**FAM186A Protein FAM186A, Homo sapiens**

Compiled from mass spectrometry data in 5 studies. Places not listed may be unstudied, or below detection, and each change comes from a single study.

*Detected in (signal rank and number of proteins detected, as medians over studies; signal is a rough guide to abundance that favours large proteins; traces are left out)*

• vertebra: #1800 of 5700 (1 study)
• pelvis bone marrow: #1800 of 5500 (1 study)
• skull: #1800 of 5100 (1 study)
• hCMEC/D3 cells: #1900 of 3200 (1 study)
• colorectal tumor: #3500 of 10000 (1 study)
• skull bone marrow: #2600 of 4300 (1 study)
• pelvis: #3100 of 5400 (1 study)
• trophectoderm-like cells: #5800 of 8600 (1 study)

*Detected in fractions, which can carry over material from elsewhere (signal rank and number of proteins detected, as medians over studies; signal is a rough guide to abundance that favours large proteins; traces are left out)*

• IMR-90 cells, insoluble fraction: #530 of 7300 (1 study)

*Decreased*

• human naive pluripotent stem cells differentiated in 2D culture toward trophectoderm | 2% DMSO vs N2B27 medium without DMSO | 2x